## BT_2977 – Peptidyl-prolyl cis-trans isomerase in Bacteroides thetaiotaomicron

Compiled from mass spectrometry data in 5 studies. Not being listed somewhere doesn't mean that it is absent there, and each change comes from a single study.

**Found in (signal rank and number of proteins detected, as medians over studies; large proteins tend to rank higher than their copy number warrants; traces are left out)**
• cultured cells | no. 78 of 1900 (4 studies, 37 to 230)
• cultured cells (Bacteroides thetaiotaomicron with Agathobacter rectalis) | no. 83 of 2000 (1 study)

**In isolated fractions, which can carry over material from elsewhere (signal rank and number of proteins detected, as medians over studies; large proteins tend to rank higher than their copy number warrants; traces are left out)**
• cultured cells, membranes | no. 38 of 3200 (1 study)